**Pleurotus ostreatus GPI-anchored domain-containing protein (PLEOSDRAFT_1087559)**

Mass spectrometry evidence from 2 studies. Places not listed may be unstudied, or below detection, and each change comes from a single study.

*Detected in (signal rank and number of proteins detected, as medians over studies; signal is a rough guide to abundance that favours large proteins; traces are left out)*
- cultured cells — no. 1100 of 3500 (2 studies, 720 to 1400)

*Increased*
- xylose only vs glucose only as carbon source — Pleurotus ostreatus mycelium grown in submerged culture — 3.6× (n=2)
- 30% glucose/70% xylose vs glucose only as carbon source — Pleurotus ostreatus mycelium grown in submerged culture — 1.7× (n=2)

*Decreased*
- 70% glucose/30% xylose vs glucose only as carbon source — Pleurotus ostreatus mycelium grown in submerged culture — 1.7× (n=2)